**Mus musculus Protocadherin gamma A9 (Pcdhga9)**

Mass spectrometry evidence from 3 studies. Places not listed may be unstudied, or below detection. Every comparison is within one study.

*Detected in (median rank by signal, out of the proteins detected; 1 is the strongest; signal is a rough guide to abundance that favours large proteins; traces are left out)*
- hippocampus: rank 5000 of 7300 (1 study)

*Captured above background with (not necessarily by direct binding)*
- PSD95-TurboID in stratum radiatum vs control TurboID, in biotinylated proteins captured from hippocampal CA1 of mice: quantified only in Stratum radiatum (n=4)
- anti-IgLON5 antibody-induced IgLON5 cluster proximity labeling vs control IgG labeling, in primary hippocampal neurons from wild-type neonatal mice cultured to DIV12, biotinylated by antibody-guided proximity labeling: 7.9x (n=4)